## Alg-2, Apoptosis-linked gene-2, Drosophila melanogaster

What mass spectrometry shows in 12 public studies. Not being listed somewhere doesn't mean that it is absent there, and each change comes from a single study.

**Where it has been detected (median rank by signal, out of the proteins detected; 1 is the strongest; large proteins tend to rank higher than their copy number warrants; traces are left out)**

- prepupa — #1600 of 6900 (1 study)
- S2R+ cells — #1300 of 4200 (1 study)
- larva — #1900 of 5100 (2 studies, 1800 to 2100)
- midgut — #1400 of 2400 (1 study)
- testis — #2400 of 5700 (1 study)
- head — #3000 of 5300 (3 studies, 2200 to 3200)

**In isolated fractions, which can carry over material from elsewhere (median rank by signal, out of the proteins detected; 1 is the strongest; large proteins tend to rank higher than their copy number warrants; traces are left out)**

- L2-4 cells, cytoplasm — #780 of 3300 (1 study)
- L2-4 cells, membranes — #930 of 3900 (1 study)
- S2 cells, lipid droplets — #1100 of 4100 (1 study)

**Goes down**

- P. entomophila infection (16 h) vs uninfected — dissected guts of adult male Drosophila melanogaster — 1.9× (n=5)
- Fl(2)d knockdown vs lacZ control knockdown — Drosophila S2R+ cells — 1.6× (n=4)

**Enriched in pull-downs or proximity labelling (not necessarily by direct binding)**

- UV crosslinked vs non-crosslinked — oligo-dT polyA+ RNA pull-downs from Drosophila S2 cells — quantified only in UV (n=3)